Mus musculus Cnbp – CCHC-type zinc finger nucleic acid binding protein [P53996] (entries 1 to 203 of 406)

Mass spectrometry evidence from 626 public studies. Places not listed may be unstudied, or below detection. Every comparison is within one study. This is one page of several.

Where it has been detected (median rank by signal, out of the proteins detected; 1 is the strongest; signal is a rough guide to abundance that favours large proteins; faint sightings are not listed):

• activated splenocytes | no. 180 of 5000 (1 study)
• Pfa1 embryonic fibroblasts | no. 140 of 1900 (1 study)
• preCFU-E bone marrow progenitors | no. 210 of 4400 (1 study)
• skin fibroblasts | no. 250 of 5400 (1 study)
• CGR8 cells | no. 280 of 6000 (1 study)
• preMegE bone marrow progenitors | no. 240 of 4200 (1 study)
• IMG microglial cells | no. 330 of 7700 (2 studies, 250 to 410)
• pancreatic epithelial cells | no. 310 of 5400 (1 study)
• pancreatic cancer cells | no. 380 of 7100 (1 study)
• neocortex | no. 330 of 5100 (1 study)
• MC3T3 cells | no. 100 of 480 (1 study)
• mast cells | no. 380 of 6600 (1 study)
• bone marrow inflammatory monocytes | no. 410 of 6700 (1 study)
• head | no. 380 of 5800 (1 study)
• tenocytes | no. 410 of 6200 (1 study)
• blood progenitor cells | no. 480 of 8300 (1 study)
• immortalized bone marrow-derived macrophages | no. 360 of 4400 (5 studies, 230 to 500)
• posterior presomitic mesoderm | no. 470 of 7400 (1 study)
• somites | no. 520 of 7500 (1 study)
• germinal vesicle oocytes | no. 370 of 3800 (2 studies, 320 to 420)
• RAW264.7 cells (Mus musculus with Streptococcus suis) | no. 340 of 2800 (1 study)
• induced regulatory T cells | no. 390 of 3800 (1 study)
• CD4+ T cells | no. 500 of 6100 (9 studies, middle half 390 to 600)
• AML12 cells | no. 390 of 3700 (1 study)
• retinal progenitor cells | no. 450 of 4700 (1 study)
• anterior presomitic mesoderm | no. 570 of 7500 (1 study)
• E0771 cells | no. 540 of 6000 (1 study)
• MutuDC cells | no. 570 of 6400 (1 study)
• N9 microglia | no. 570 of 6300 (1 study)
• stomach | no. 660 of 8000 (2 studies, 530 to 790)
• cancer-associated fibroblasts | no. 550 of 5500 (1 study)
• AML cells | no. 560 of 5600 (1 study)
• lung adenocarcinoma cells | no. 560 of 5500 (1 study)
• J774A.1 cells | no. 580 of 5900 (1 study)
• CD8+ T cells | no. 620 of 6600 (13 studies, middle half 500 to 1200)
• Hoxb8-FL cells | no. 390 of 2600 (1 study)
• renal proximal tubule cells | no. 340 of 2000 (1 study)
• round spermatids | no. 600 of 6100 (2 studies, 430 to 780)
• spermatocytes | no. 650 of 7000 (1 study)
• bone marrow stromal cells | no. 230 of 800 (1 study)
• femur | no. 640 of 6200 (1 study)
• RAW264.7 cells | no. 580 of 5100 (4 studies, 540 to 800)
• embryo | no. 600 of 5400 (2 studies, 400 to 800)
• MIN6 cells | no. 450 of 3000 (1 study)
• Ba/F3 cells | no. 580 of 4900 (3 studies, 430 to 920)
• primary myoblasts | no. 600 of 5000 (2 studies, 530 to 680)
• muscle satellite cells | no. 440 of 2700 (1 study)
• fetal liver HSPCs | no. 530 of 3800 (1 study)
• calvarial osteoblasts | no. 610 of 4800 (1 study)
• naive CD4+ T cells | no. 550 of 3800 (3 studies, 350 to 710)
• forearm bone | no. 730 of 6400 (1 study)
• embryonic stem cells | no. 640 of 5000 (23 studies, middle half 500 to 1200)
• NSC-34 cells | no. 730 of 6300 (1 study)
• Paneth cells (Mus musculus with Salmonella enterica) | no. 620 of 4600 (1 study)
• bEnd.3 cells | no. 680 of 5300 (2 studies, 220 to 1100)
• macrophages | no. 690 of 5500 (2 studies, 680 to 700)
• mIMCD-3 cells | no. 670 of 5100 (2 studies, 230 to 1100)
• Renca cells | no. 290 of 920 (1 study)
• intestinal organoids | no. 640 of 4600 (3 studies, 490 to 2800)
• embryonic fibroblasts | no. 730 of 5900 (24 studies, middle half 480 to 1300)
• cytotoxic T cells | no. 770 of 6600 (5 studies, 750 to 1200)
• MPC3 cells | no. 480 of 2500 (1 study)
• ovary | no. 810 of 6900 (2 studies, 730 to 890)
• GT1-7 cells | no. 600 of 3700 (1 study)
• bone marrow monocytes | no. 630 of 4100 (1 study)
• gastruloids | no. 710 of 5000 (1 study)
• pancreatic cancer organoids | no. 720 of 5100 (1 study)
• blood myeloid cells | no. 780 of 6000 (1 study)
• activated CD4+ T cells | no. 690 of 4600 (2 studies, 310 to 1100)
• thoracic aorta | no. 910 of 7900 (1 study)
• pelvis | no. 820 of 6100 (1 study)
• cecum | no. 680 of 4200 (1 study)
• RIL-175 cells | no. 460 of 1900 (1 study)
• pancreas | no. 560 of 2700 (3 studies, 380 to 1100)
• oocytes | no. 640 of 3500 (2 studies, 210 to 1100)
• metaphase II oocytes | no. 440 of 1600 (1 study)
• osteoclasts | no. 650 of 3400 (1 study)
• C2C12 myoblasts | no. 460 of 1700 (1 study)
• Paneth cells | no. 750 of 4600 (1 study)
• marginal zone B cells | no. 780 of 4900 (1 study)
• splenic marginal zone B cells | no. 790 of 4900 (1 study)
• neural progenitor cells | no. 550 of 2400 (3 studies, 400 to 1200)
• distal colon | no. 880 of 6000 (1 study)
• thymus | no. 880 of 5800 (2 studies, 240 to 1500)
• naive CD8+ T cells | no. 800 of 4700 (2 studies, 590 to 1000)
• mammary tumor cells | no. 620 of 2800 (2 studies, 310 to 920)
• NIH-3T3 cells | no. 820 of 4900 (7 studies, 420 to 1900)
• spermatogonia | no. 900 of 5900 (2 studies, 790 to 1000)
• spleen | no. 890 of 5700 (10 studies, middle half 640 to 2300)
• Neuro-2a cells | no. 880 of 5500 (2 studies, 390 to 1400)
• kidney medullary cells | no. 770 of 4200 (1 study)
• Hoxb8 progenitor cells | no. 820 of 4800 (1 study)
• ileum | no. 940 of 6100 (1 study)
• reticulocytes | no. 540 of 2000 (1 study)
• skin | no. 870 of 5100 (2 studies, 700 to 1000)
• T cells | no. 950 of 6100 (3 studies, 300 to 1300)
• proximal colon | no. 950 of 5900 (1 study)
• intestine | no. 960 of 6000 (4 studies, 420 to 1500)
• C2C12 cells | no. 970 of 6100 (2 studies, 900 to 1000)
• CT26 cells | no. 580 of 2100 (1 study)
• T-cell blasts | no. 810 of 4100 (1 study)
• muscle stem cells | no. 980 of 5900 (2 studies, 480 to 1500)
• iKras PDAC cells | no. 920 of 5100 (1 study)
• Hoxb8-derived macrophages | no. 920 of 5100 (2 studies, 670 to 1200)
• left atrium | no. 940 of 5300 (2 studies, 620 to 1300)
• right atrium | no. 960 of 5500 (2 studies, 670 to 1200)
• skeletal muscle | no. 790 of 3700 (10 studies, middle half 590 to 1000)
• blastocyst | no. 730 of 3100 (4 studies, 470 to 1500)
• kidney glomerulus | no. 1200 of 8800 (1 study)
• BV-2 cells | no. 1000 of 6000 (3 studies, 820 to 1600)
• intestinal epithelial cells | no. 1100 of 7300 (1 study)
• splenic CD4+ T cells | no. 550 of 1700 (1 study)
• jejunum | no. 1100 of 6700 (2 studies, 960 to 1300)
• MEF cells | no. 980 of 5100 (1 study)
• B16 cells | no. 1000 of 5600 (1 study)
• subcutaneous white adipose tissue | no. 1200 of 6900 (2 studies, 890 to 1400)
• neural stem cells | no. 860 of 3600 (4 studies, 460 to 1400)
• spleen B cells | no. 1100 of 5900 (2 studies, 960 to 1300)
• lens | no. 810 of 3100 (2 studies, 720 to 890)
• cortical GFP-negative cells | no. 1000 of 4700 (1 study)
• Th2 cells | no. 1300 of 7200 (2 studies, 180 to 2300)
• brain endothelial cells | no. 1000 of 4900 (4 studies, 790 to 1400)
• quadriceps muscle | no. 840 of 3100 (3 studies, 760 to 1000)
• Hepa 1-6 cells | no. 1200 of 6100 (2 studies, 230 to 2200)
• embryonic heart ventricle | no. 350 of 500 (1 study)
• microglia | no. 1200 of 6100 (6 studies, 980 to 3700)
• morula | no. 770 of 2400 (4 studies, 220 to 1200)
• hematopoietic stem cells | no. 580 of 1400 (2 studies, 430 to 730)
• BMA3.1A7 cells | no. 1200 of 5500 (1 study)
• lung tumor | no. 1100 of 5000 (2 studies, 900 to 1400)
• leukemia stem cells | no. 1300 of 6100 (2 studies, 1100 to 1400)
• bone marrow pro/pre-B cells | no. 1100 of 4200 (1 study)
• testis | no. 1200 of 5500 (8 studies, middle half 860 to 1400)
• diaphragm | no. 1300 of 6100 (1 study)
• cerebrospinal fluid | no. 740 of 2000 (2 studies, 670 to 800)
• gastrocnemius muscle | no. 960 of 3400 (4 studies, 690 to 1100)
• Pfa1 cells | no. 1100 of 4100 (1 study)
• NCU10K cells | no. 990 of 3600 (1 study)
• γδT17 cells | no. 1300 of 6100 (1 study)
• C2C12 myotubes | no. 1000 of 3700 (4 studies, 770 to 1300)
• epididymal white adipose tissue | no. 1200 of 5300 (4 studies, 500 to 2300)
• spinal cord neural stem cells | no. 1200 of 5400 (1 study)
• lymph node T cells | no. 1400 of 7000 (1 study)
• lung | no. 1200 of 5400 (12 studies, middle half 970 to 2400)
• retina | no. 1100 of 4400 (9 studies, middle half 910 to 1800)
• right ventricle | no. 1200 of 4800 (4 studies, 930 to 1800)
• extensor digitorum longus muscle | no. 1000 of 3400 (2 studies, 690 to 1300)
• LLC cells | no. 1300 of 5500 (1 study)
• MII oocytes | no. 1100 of 3800 (4 studies, 280 to 1300)
• alveolar type 2 cells | no. 1100 of 3700 (1 study)
• 8-cell embryo | no. 760 of 1900 (4 studies, 510 to 1300)
• prostate | no. 970 of 3100 (2 studies, 820 to 1100)
• B cells | no. 1400 of 6000 (3 studies, 940 to 3400)
• hepatocytes | no. 1300 of 5300 (4 studies, 300 to 2200)
• cortical astrocytes | no. 1400 of 6500 (1 study)
• brown adipose tissue | no. 1200 of 4700 (5 studies, 910 to 2500)
• visceral adipose tissue | no. 1400 of 6300 (2 studies, 1200 to 1600)
• 1-cell embryo | no. 800 of 2000 (2 studies, 460 to 1200)
• 3T3-L1 adipocytes | no. 850 of 2200 (1 study)
• liver sinusoidal endothelial cells | no. 1500 of 6500 (1 study)
• 2-cell embryo | no. 780 of 1800 (2 studies, 480 to 1100)
• KPK cells | no. 1100 of 3700 (1 study)
• primary neurons | no. 1800 of 9200 (1 study)
• calvaria | no. 1200 of 4600 (1 study)
• MH22a cells | no. 1500 of 6300 (1 study)
• cochlea | no. 680 of 1300 (1 study)
• 4-cell embryo | no. 710 of 1400 (3 studies, 510 to 1300)
• peritoneal mast cells | no. 1300 of 4700 (1 study)
• colon | no. 1100 of 3200 (10 studies, middle half 800 to 1500)
• hippocampal neurons | no. 1700 of 8000 (1 study)
• pancreatic islets | no. 1500 of 5700 (6 studies, 1000 to 3600)
• cerebellum | no. 1600 of 6300 (6 studies, 430 to 3500)
• spinal cord stem cell cultures | no. 1400 of 4900 (1 study)
• flexor digitorum brevis muscle | no. 810 of 1700 (1 study)
• embryonic cerebral cortex | no. 1600 of 6200 (2 studies, 140 to 3000)
• heart | no. 1200 of 3400 (27 studies, middle half 950 to 1600)
• left ventricle | no. 1400 of 4800 (5 studies, 880 to 2600)
• striatum | no. 1600 of 6100 (6 studies, 920 to 3400)
• glomerular endothelial cells | no. 1300 of 4000 (1 study)
• paw skin | no. 1700 of 6900 (2 studies, 1600 to 1800)
• blood basophils | no. 1300 of 3700 (1 study)
• nucleus accumbens | no. 1500 of 5400 (1 study)
• tibialis anterior muscle | no. 1200 of 3000 (1 study)
• KP-1 cells | no. 1300 of 3600 (1 study)
• muscle | no. 1300 of 3500 (2 studies, 950 to 1600)
• forepaw | no. 1300 of 3500 (1 study)
• liver | no. 1600 of 5100 (62 studies, middle half 1200 to 2000)
• subcutaneous adipose tissue | no. 1800 of 6200 (2 studies, 1600 to 2100)
• soleus muscle | no. 1500 of 4200 (5 studies, 540 to 3400)
• cortical thymic epithelial cells | no. 1300 of 2900 (1 study)
• cerebral cortex | no. 1900 of 6500 (10 studies, middle half 1600 to 2300)
• cortical neurons | no. 1700 of 5200 (8 studies, middle half 1300 to 2000)
• splenic red pulp macrophages | no. 1900 of 6400 (1 study)
• sublingual gland | no. 1500 of 3900 (1 study)
• colon (Mus musculus with Citrobacter rodentium) | no. 1600 of 4700 (1 study)
• kidney | no. 1900 of 5700 (15 studies, middle half 1200 to 2800)
• colon epithelial cells | no. 1700 of 4700 (5 studies, 1100 to 3500)
• bone marrow-derived dendritic cells | no. 1400 of 3200 (1 study)
• circle of Willis | no. 1600 of 4000 (1 study)
• cultured microglia | no. 2100 of 7000 (1 study)
• spinal cord | no. 1800 of 5400 (2 studies, 1700 to 2000)
• heart left ventricle | no. 1300 of 2900 (3 studies, 790 to 1600)
• B16-F10 cells | no. 2200 of 7400 (1 study)